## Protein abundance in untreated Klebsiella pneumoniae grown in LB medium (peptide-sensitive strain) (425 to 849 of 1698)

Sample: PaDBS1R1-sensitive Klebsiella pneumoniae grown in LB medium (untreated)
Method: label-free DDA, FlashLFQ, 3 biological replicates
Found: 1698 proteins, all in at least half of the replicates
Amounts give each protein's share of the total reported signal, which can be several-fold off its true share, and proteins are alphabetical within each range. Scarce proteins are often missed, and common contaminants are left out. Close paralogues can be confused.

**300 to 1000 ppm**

| gene | name |
| --- | --- |
| accD | Acetyl-coenzyme A carboxylase carboxyl transferase subunit beta |
| acrB | Efflux pump membrane transporter |
| acs | Acetyl-coenzyme A synthetase |
| agp | Glucose-1-phosphatase |
| arnA | Bifunctional polymyxin resistance protein ArnA |
| aroB | 3-dehydroquinate synthase |
| astE | Succinylglutamate desuccinylase |
| atpE | ATP synthase subunit c |
| baeS | Sensor protein (For BaeR) |
| bfr | Bacterioferritin |
| cpxR | Response regulator in two-component regulatory system with CpxA, regulates expression of stress-related genes (OmpR family) |
| cspA | Cold shock protein 7.4, transcriptional activator of hns |
| cysD | Sulfate adenylyltransferase subunit 2 |
| cysS | Cysteine--tRNA ligase |
| dacC | D-alanyl-D-alanine carboxypeptidase penicillin-binding protein 6 |
| damX | Cell division protein DamX |
| dctA | C4-dicarboxylate transport protein |
| ddl | D-alanine--D-alanine ligase |
| degQ | Periplasmic serine endoprotease DegP-like |
| deoA | Thymidine phosphorylase |
| dfp | Coenzyme A biosynthesis bifunctional protein CoaBC |
| dhaL | Putative dihydroxyacetone kinase, C-terminal domain |
| dnaJ | Chaperone protein DnaJ |
| dppA | Dipeptide transport protein |
| erpA | Iron-sulfur cluster insertion protein ErpA |
| fabA | 3-hydroxydecanoyl-[acyl-carrier-protein] dehydratase |
| fabH | Beta-ketoacyl-[acyl-carrier-protein] synthase III |
| fdx | [2FE-2S] ferredoxin, electron carrer protein |
| fimF | Fimbrial morphology |
| fis | DNA-binding protein Fis |
| fkpB | Peptidyl-prolyl cis-trans isomerase |
| fldA | Flavodoxin |
| folE | GTP cyclohydrolase 1 |
| fre | NAD(P)H-flavin reductase |
| ftsY | Signal recognition particle receptor FtsY |
| fumB | Fumarate hydratase class I |
| galK | Galactokinase |
| gdhA | Glutamate dehydrogenase |
| glgC | Glucose-1-phosphate adenylyltransferase |
| glmS | Glutamine--fructose-6-phosphate aminotransferase [isomerizing] |
| gloA | Lactoylglutathione lyase |
| gltS | Sodium/glutamate symporter |
| gor | Glutathione reductase |
| gpmB | Probable phosphoglycerate mutase GpmB |
| gpt | Xanthine-guanine phosphoribosyltransferase |
| guaC | GMP reductase |
| hemB | Delta-aminolevulinic acid dehydratase |
| hflC | Protein HflC |
| hldE | Bifunctional protein HldE |
| hscA | Chaperone protein HscA |
| hslO | 33 kDa chaperonin |
| hutG | Formimidoylglutamase |
| hutI | Imidazolonepropionase |
| ilvC | Ketol-acid reductoisomerase (NADP(+)) |
| iscU | Iron-sulfur cluster assembly scaffold protein IscU |
| ispF | 2-C-methyl-D-erythritol 2,4-cyclodiphosphate synthase |
| ispG | 4-hydroxy-3-methylbut-2-en-1-yl diphosphate synthase (flavodoxin) |
| kdgR | Putative transcriptional repressor (IclR family) |
| KPN78578_04440 | Nucleoid-associated protein KPN78578_04440 |
| KPN78578_10500 | UPF0502 protein KPN78578_10500 |
| KPN78578_15540 | UPF0482 protein KPN78578_15540 |
| KPN78578_33300 | Probable Fe(2+)-trafficking protein |
| KPN_00381 | Oxidoreductase |
| KPN_01371 | Putative oxidoreductase |
| KPN_01553 | SIS domain-containing protein |
| KPN_01629 | Putative oxidoreductase |
| KPN_01753 | Putative ABC-type spermidine/putrescine transport systems |
| KPN_01952 | S-(hydroxymethyl)glutathione dehydrogenase |
| KPN_02546 | Putative ribitol dehydrogenase |
| KPN_04673 | Putative carbohydrate kinase |
| KPN_04803 | Putative PTS permease |
| lexA | LexA repressor |
| lrp | Regulator for leucine (Or lrp) regulon and high-affinity branched-chain amino acid transport system |
| maeA | NAD-dependent malic enzyme |
| malK | Maltose/maltodextrin import ATP-binding protein MalK |
| map | Methionine aminopeptidase |
| mdoG | Glucans biosynthesis protein G |
| metQ | Lipoprotein |
| mfd | Transcription-repair-coupling factor |
| miaB | tRNA-2-methylthio-N(6)-dimethylallyladenosine synthase |
| minE | Cell division topological specificity factor |
| mppA | Periplasmic murein tripeptide (L-Ala-gamma-D-Glut-m-DAP) permease |
| mqo | Probable malate:quinone oxidoreductase |
| mrcB | Penicillin-binding protein 1B |
| msrP | Protein-methionine-sulfoxide reductase catalytic subunit MsrP |
| mtlA | PTS family enzyme IICB/enzyme IIA |
| murE | UDP-N-acetylmuramoyl-L-alanyl-D-glutamate--2,6-diaminopimelate ligase |
| nadC | Nicotinate-nucleotide pyrophosphorylase |
| nagB | Glucosamine-6-phosphate deaminase |
| nagE | PTS family enzyme IIC/enzyme IIB/enzyme IIC |
| nqrF | Na(+)-translocating NADH-quinone reductase subunit F |
| nuoB | NADH-quinone oxidoreductase subunit B |
| nuoE | ATP synthase subunit E |
| ompR | Osmolarity response regulator |
| pgl | 6-phosphogluconolactonase |
| pgtA | Phosphoglycerate transport: activator |
| polA | DNA polymerase I |
| poxB | Pyruvate dehydrogenase |
| prc | Carboxy-terminal protease for penicillin-binding protein 3 |
| prfC | Peptide chain release factor 3 |
| psd | Phosphatidylserine decarboxylase proenzyme |
| pstS | Phosphate-binding protein PstS |
| purL | Phosphoribosylformylglycinamidine synthase |
| pyrC | Dihydroorotase |
| pyrE | Orotate phosphoribosyltransferase |
| rapA | RNA polymerase-associated protein RapA |
| rcsB | Transcriptional regulatory protein RcsB |
| rihA | Pyrimidine-specific ribonucleoside hydrolase RihA |
| rnb | Exoribonuclease 2 |
| rph | Ribonuclease PH |
| rpoD | RNA polymerase sigma factor RpoD |
| sdaC | Probable serine transporter |
| seqA | Negative modulator of initiation of replication |
| sthA | Soluble pyridine nucleotide transhydrogenase |
| stpA | DNA-binding protein |
| talA | Transaldolase |
| tdcE | Probable formate acetyltransferase 3 |
| thrA | Bifunctional aspartokinase/homoserine dehydrogenase |
| tldD | Suppresses inhibitory activity of CsrA |
| tolC | Outer membrane channel protein |
| topA | DNA topoisomerase 1 |
| treB | PTS family enzyme IIBC, trehalose(Maltose)-specific |
| trxB | Thioredoxin reductase |
| ugd | UDP-glucose 6-dehydrogenase |
| uge | Uridine diphosphate galacturonate 4-epimerase |
| usg | Semialdhyde_dh domain-containing protein |
| wza | CPS export-outer membrane protein |
| ybbK | Putative protease |
| ybbN | Putative thioredoxin protein |
| yccJ | Uncharacterized protein |
| yccU | CoA_binding domain-containing protein |
| yciT | Putative DEOR-type transcriptional regulator |
| ydcL | Uncharacterized protein |
| ydjN | Bifunctional putative transport protein/putative kinase |
| yebR | GAF domain-containing protein |
| yfbT | Putative phosphatase |
| yffI | Putative carboxysome structural protein, ethanolamine utilization |
| yfgL | Outer membrane protein assembly factor BamB |
| ygaM | Uncharacterized protein |
| ygdH | Pyrimidine/purine nucleotide 5'-monophosphate nucleosidase |
| yggB | Component of the MscS mechanosensitive channel |
| yggV | dITP/XTP pyrophosphatase |
| ygiF | Uncharacterized protein |
| yhbH | Probable sigma-54 modulation protein |
| yheO | Putative regulator |
| yhgF | S1 motif domain-containing protein |
| yiaF | Uncharacterized protein |
| yibN | Putative phosphatase |
| yidC | Membrane protein insertase YidC |
| yihD | Uncharacterized protein |
| yjeI | Uncharacterized protein |
| yniA | Conserved protein, protein kinase-like protein |
| yqhD | Putative alcohol dehydrogenase |
| yrbC | Putative transport protein (ABC superfamily, atp_bind and membrane) |
| ytfN | Translocation and assembly module TamB C-terminal domain-containing protein |
| zapB | Cell division protein ZapB |
| zraP | Zinc resistance-associated protein |

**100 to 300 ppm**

| gene | protein name |
| --- | --- |
| ackA | Acetate kinase |
| amn | AMP nucleosidase |
| argR | Arginine repressor |
| aroC | Chorismate synthase |
| aroD | 3-dehydroquinate dehydratase |
| artI | Arginine 3rd transport system periplasmic binding protein |
| asnB | Asparagine synthetase B |
| betA | Oxygen-dependent choline dehydrogenase |
| bglX | Beta-D-glucoside glucohydrolase, periplasmic |
| btuE | Thioredoxin/glutathione peroxidase BtuE |
| cbiL | TP_methylase domain-containing protein |
| celA | PEP-dependent phosphotransferase enzyme IV |
| cobQ | Cobyric acid synthase |
| corA | Magnesium transport protein CorA |
| cpdB | 2',3'-cyclic nucleotide 2'-phosphodiesterase/3'-nucleotidase bifunctional periplasmic protein |
| crl | Sigma factor-binding protein Crl |
| cysG2 | Siroheme synthase 2 |
| cysI | Sulfite reductase [NADPH] hemoprotein beta-component |
| cysN | Sulfate adenylyltransferase subunit 1 |
| dapB | 4-hydroxy-tetrahydrodipicolinate reductase |
| dcd | dCTP deaminase |
| def | Peptide deformylase |
| dhaB1 | Glycerol dehydratase |
| dhaM | Putative PTS hybrid protein |
| dld | Quinone-dependent D-lactate dehydrogenase |
| dmsA | Anaerobic dimethyl sulfoxide (DMSO) reductase, subunit A |
| dnaB | Replicative DNA helicase |
| dnaN | Beta sliding clamp |
| dsbC | Thiol:disulfide interchange protein |
| dxs | 1-deoxy-D-xylulose-5-phosphate synthase |
| emrA | Multidrug resistance secretion protein |
| engB | Probable GTP-binding protein EngB |
| eutA | Ethanolamine utilization protein |
| fbaB | Fructose-bisphosphate aldolase |
| fnr | Transcriptional regulation of aerobic, anaerobic respiration, osmotic balance |
| folC | Dihydrofolate synthase/folylpolyglutamate synthase |
| frsA | Esterase FrsA |
| fruA | PTS family enzyme IIB'BC, fructose-specific |
| fruB | PTS family enzyme IIA/FPr |
| fruK | Phosphofructokinase |
| fruR | Transcriptional regulator of the control of carbon and energy metabolism (GalR/LacI family) |
| fsa | Fructose-6-phosphate aldolase |
| ftsA | Cell division protein FtsA |
| garR | 2-hydroxy-3-oxopropionate reductase |
| glgA | Glycogen synthase |
| glgP | Alpha-1,4 glucan phosphorylase |
| glmU | Bifunctional protein GlmU |
| glnQ | Glutamine ABC transporter ATP-binding component |
| glpQ | Glycerophosphodiester phosphodiesterase, periplasmic |
| glpT | sn-glycerol-3-phosphate permease |
| gltB | Glutamate synthase, large subunit |
| gntR | Regulator of gluconate (Gnt) operon |
| gph | Phosphoglycolate phosphatase |
| gpsA | Glycerol-3-phosphate dehydrogenase [NAD(P)+] |
| gshA | Glutamate--cysteine ligase |
| gudD | (D)-glucarate dehydratase 1 |
| gutQ | Arabinose 5-phosphate isomerase |
| hemC | Porphobilinogen deaminase |
| hemY | TPR_REGION domain-containing protein |
| hflX | GTPase HflX |
| hisB | Histidine biosynthesis bifunctional protein HisB |
| hisF | Imidazole glycerol phosphate synthase subunit HisF |
| htpX | Protease HtpX |
| hycE | Hydrogenase 3, large subunit (Part of FHL complex) |
| hydN | Electron transport protein (Formate to hydrogen), Fe-S center |
| ihfA | Integration host factor subunit alpha |
| ilvD | Dihydroxy-acid dehydratase |
| imp | LPS-assembly protein LptD |
| iscA | Iron-binding protein IscA |
| iscR | HTH-type transcriptional regulator IscR |
| ispB | Octaprenyl-diphosphate synthase |
| kdgK | Ketodeoxygluconokinase |
| kdsB | 3-deoxy-manno-octulosonate cytidylyltransferase |
| KPN78578_06520 | UPF0250 protein KPN78578_06520 |
| KPN78578_10770 | UPF0227 protein KPN78578_10770 |
| KPN78578_21280 | Putative phosphoenolpyruvate synthase regulatory protein |
| KPN78578_25600 | Elongation factor P-like protein |
| KPN78578_25800 | Nucleoid-associated protein KPN78578_25800 |
| KPN_00241 | Na+-transporting NADH:ubiquinone oxidoreductase, subunit NqrC |
| KPN_00331 | Uncharacterized protein conserved in bacteria |
| KPN_00509 | Putative periplasmic binding protein |
| KPN_00525 | Putative aldo/keto reductase |
| KPN_00998 | Putative glycosyl transferase, group I |
| KPN_01061 | Putative bacterial regulatory protein, TetR |
| KPN_01509 | Selenium delivery protein YdfZ |
| KPN_01570 | Metal-dependent carboxypeptidase |
| KPN_01680 | PTS family enzyme IIA/ FPr |
| KPN_02004 | Cytokinin riboside 5'-monophosphate phosphoribohydrolase |
| KPN_02090 | Formate dehydrogenase H, selenopolypeptide subunit |
| KPN_02462 | Putative S-adenosylhomocysteine hydrolase |
| KPN_03170 | Type VI secretion system tip protein VgrG |
| KPN_03251 | Putative transcriptional regulator |
| KPN_03300 | DUF1889 family protein |
| KPN_03415 | Putative aminotransferase |
| KPN_04676 | Putative epimerase/isomerase |
| KPN_04710 | Helicase C-terminal domain-containing protein |
| KPN_04743 | JmjC domain-containing protein |
| KPN_04806 | Putative glucosamine-fructose-6-phosphate aminotransferase |
| ldhA | D-lactate dehydrogenase |
| lepB | Signal peptidase I |
| lipA | Lipoyl synthase |
| lolA | Outer-membrane lipoprotein carrier protein |
| lolB | Outer-membrane lipoprotein LolB |
| lpoB | Penicillin-binding protein activator LpoB |
| lpxA | Acyl-[acyl-carrier-protein]--UDP-N-acetylglucosamine O-acyltransferase |
| lpxD | UDP-3-O-(3-hydroxymyristoyl)glucosamine N-acyltransferase |
| lsrF | 3-hydroxy-5-phosphonooxypentane-2,4-dione thiolase |
| malM | Periplasmic protein of mal regulon |
| manY | PTS enzyme IIC, mannose-specific |
| manZ | PTS enzyme IID, mannose-specific |
| metH | Methionine synthase |
| metN | Methionine import ATP-binding protein MetN |
| mioC | Flavodoxin |
| mnmE | tRNA modification GTPase MnmE |
| modA | Molybdate transport protein (ABC superfamily, peri_bind) |
| moeA | Molybdopterin molybdenumtransferase |
| mogA | Molybdenum cofactor biosynthesis protein |
| mpl | UDP-N-acetylmuramate--L-alanyl-gamma-D-glutamyl-meso-2,6-diaminoheptandioate ligase |
| mrp | Iron-sulfur cluster carrier protein |
| msbA | Lipid A export ATP-binding/permease protein MsbA |
| mscL | Large-conductance mechanosensitive channel |
| mtlD | Mannitol-1-phosphate 5-dehydrogenase |
| murD | UDP-N-acetylmuramoylalanine--D-glutamate ligase |
| murF | UDP-N-acetylmuramoyl-tripeptide--D-alanyl-D-alanine ligase |
| mutS | DNA mismatch repair protein MutS |
| nadE | NH(3)-dependent NAD(+) synthetase |
| nagA | N-acetylglucosamine-6-phosphate deacetylase |
| nemA | N-ethylmaleimide reductase |
| nfnB | Dihydropteridine reductase/oxygen-insensitive NAD(P)H nitroreductase |
| nhaR | Transcriptional activator of cation transport (LysR family) |
| nrdD | Anaerobic ribonucleoside-triphosphate reductase |
| nuoA | NADH-quinone oxidoreductase subunit A |
| nuoI | NADH-quinone oxidoreductase subunit I |
| nusB | Transcription antitermination protein NusB |
| obg | GTPase Obg |
| orfY | Heme-binding protein |
| oxyR | Activator, hydrogen peroxide-inducible genes |
| pcnB | Poly(A) polymerase I |
| pduA | Propanediol utilization: polyhedral bodies |
| pduC | Propanediol utilization: dehydratase, large subunit |
| pduD | Propanediol utilization: dehydratase, medium subunit |
| pduJ | Propanediol utilization: polyhedral bodies |
| pdxB | Erythronate-4-phosphate dehydrogenase |
| pdxY | Pyridoxal kinase PdxY |
| pepP | Proline aminopeptidase P II |
| pepT | Peptidase T |
| phoP | Response regulator in two-component regulatory system with PhoQ, regulates gene expression at low |
| phoU | Phosphate-specific transport system accessory protein PhoU |
| pntA | NAD(P) transhydrogenase subunit alpha |
| pntB | NAD(P) transhydrogenase subunit beta |
| ppc | Phosphoenolpyruvate carboxylase |
| ppnP | Pyrimidine/purine nucleoside phosphorylase |
| ppx | Exopolyphosphatase |
| pqiB | Paraquat-inducible protein B |
| prfA | Peptide chain release factor 1 |
| prfB | Peptide chain release factor 2 |
| prlA | Protein translocase subunit SecY |
| proA | Gamma-glutamyl phosphate reductase |
| proB | Glutamate 5-kinase |
| pspA | Phage shock protein, inner membrane protein |
| ptsN | PTS family enzyme IIA, sugar-specific, regulates N metabolism |
| ptsP | PTS family enzyme I, transcriptional regulator (With NPR and NTR proteins) |
| pudB | Propanediol utilization: polyhedral bodies |
| purD | Phosphoribosylamine--glycine ligase |
| purE | N5-carboxyaminoimidazole ribonucleotide mutase |
| purF | Amidophosphoribosyltransferase |
| purM | Phosphoribosylformylglycinamidine cyclo-ligase |
| purU | Formyltetrahydrofolate deformylase |
| pyrF | Orotidine 5'-phosphate decarboxylase |
| pyrI | Aspartate carbamoyltransferase regulatory chain |
| queA | S-adenosylmethionine:tRNA ribosyltransferase-isomerase |
| queC | 7-cyano-7-deazaguanine synthase |
| rbfA | Ribosome-binding factor A |
| rbsK | Ribokinase |
| rcsF | Outer membrane lipoprotein RcsF |
| rdgC | Recombination-associated protein RdgC |
| recJ | SsDNA exonuclease, 5'--> 3' specific |
| rhlB | ATP-dependent RNA helicase RhlB |
| ribB | 3,4-dihydroxy-2-butanone 4-phosphate synthase |
| rimO | Ribosomal protein uS12 methylthiotransferase RimO |
| rimP | Ribosome maturation factor RimP |
| rlmN | Dual-specificity RNA methyltransferase RlmN |
| rob | Right origin-binding protein |
| rodZ | Cytoskeleton protein RodZ |
| rraA | Regulator of ribonuclease activity A |
| rsmA | Ribosomal RNA small subunit methyltransferase A |
| rsmC | Ribosomal RNA small subunit methyltransferase C |
| rsuA | Pseudouridine synthase |
| sdaA | L-serine dehydratase |
| sdhD | Succinate dehydrogenase hydrophobic membrane anchor subunit |
| secF | Protein-export membrane protein SecF |
| secG | Protein-export membrane protein SecG |
| serB | 3-phosphoserine phosphatase |
| slt | Lytic murein transglycosylase, soluble |
| slyA | Transcriptional regulator SlyA |
| solA | N-methyl-L-tryptophan oxidase |
| speA | Biosynthetic arginine decarboxylase |
| speB | Agmatinase |
| speE | Polyamine aminopropyltransferase |
| sppA | Protease 4 |
| srmB | ATP-dependent RNA helicase SrmB |
| sspB | Stringent starvation protein B |
| tdcB | Threonine dehydratase |
| tgt | Queuine tRNA-ribosyltransferase |
| thiL | Thiamine-monophosphate kinase |
| thyA | Thymidylate synthase |
| tktB | Transketolase |
| trmJ | tRNA (cytidine/uridine-2'-O-)-methyltransferase TrmJ |
| trpA | Tryptophan synthase alpha chain |
| trxC | Putative thioredoxin-like protein |
| ubiD | 3-octaprenyl-4-hydroxybenzoate carboxy-lyase |
| ubiE | Ubiquinone/menaquinone biosynthesis C-methyltransferase UbiE |
| ubiG | Ubiquinone biosynthesis O-methyltransferase |
| ushA | UDP-sugar hydrolase (5'-nucleotidase) |
| uup | Putative ATP-binding component of a transport system |
| uvrA | UvrABC system protein A |
| uvrB | UvrABC system protein B |
| uxaC | Uronate isomerase |
| uxuA | Mannonate dehydratase |
| wzz | ECA polysaccharide chain length modulation protein |
| xseB | Exodeoxyribonuclease 7 small subunit |
| xthA | Exonuclease III |
| ybaY | Glycoprotein/polysaccharide metabolism |
| ybeL | Putative alpha helical protein |
| ybeZ | Putative ATP-binding protein in pho regulon |
| ybgF | Cell division coordinator CpoB |
| ybgI | Uncharacterized protein |
| ybhK | Putative gluconeogenesis factor |
| ybiT | Putative ATP-binding component of a transport system |
| ybjP | Putative lipoprotein |
| ycbZ | Endopeptidase La |
| ycdO | Iron uptake system component EfeO |
| ycdY | Putative oxidoreductase component |
| yceA | UPF0176 protein KPN_01069 |
| yceD | Uncharacterized protein |
| yciE | DUF892 domain-containing protein |
| yciN | Uncharacterized protein |
| ydcW | Gamma-aminobutyraldehyde dehydrogenase |
| ydjA | Nitroreductase domain-containing protein |
| yfbQ | Aspartate aminotransferase |
| yfcB | 50S ribosomal protein L3 glutamine methyltransferase |
| yfcD | Putative enzyme (Nudix hydrolase) |
| yfdZ | Aminotran_1_2 domain-containing protein |
| yfeY | Uncharacterized protein |
| yfgM | TPR_21 domain-containing protein |
| yfiF | Putative tRNA/rRNA methyltransferase |
| ygaU | Putative LysM domain |
| ygdR | Uncharacterized protein |
| yggN | Uncharacterized protein |
| ygiM | SH3b domain-containing protein |
| yhbG | Putative ATP-binding component of a transport system |
| yhbS | N-acetyltransferase domain-containing protein |
| yhbY | CRM domain-containing protein |
| yhfA | Uncharacterized protein |
| yhhX | Putative NAD(P)-binding dehydrogenase |
| yibL | Uncharacterized protein |
| yidA | Conserved protein, phophatase-like domain |
| yieL | Putative xylanase |
| yigB | Putative enzyme with a phophatase-like domain |
| yjcE | Putative sodium:hydrogen antiporter (CPA1 family) |
| yjfH | 23S rRNA (guanosine-2'-O-)-methyltransferase RlmB |
| yjgR | Putative enzyme contains P-loop containing nucleotide triphosphate hydrolase domain |
| ymbA | ABC_trans_aux domain-containing protein |
| yncE | Putative receptor |
| yqiC | Ubiquinone biosynthesis accessory factor UbiK |
| yrbD | Putative transport protein (ABC superfamily, peri_bind) |
| yrbH | Arabinose 5-phosphate isomerase |
| zapA | Cell division protein ZapA |